# VPS51 subunit of GARP complex (VPS51), Chlorocebus sabaeus [A0A0D9R5J4]

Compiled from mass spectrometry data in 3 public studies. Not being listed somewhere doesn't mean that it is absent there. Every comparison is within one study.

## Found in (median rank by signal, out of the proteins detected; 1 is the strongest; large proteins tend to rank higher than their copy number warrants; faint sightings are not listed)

• Vero E6 cells (Chlorocebus sabaeus with Severe acute respiratory syndrome coronavirus 2)	no. 2300 of 4300 (2 studies, 1700 to 2900)
• Vero E6 cells	no. 3100 of 6100 (1 study)
• COS-7 cells	no. 3500 of 7900 (1 study)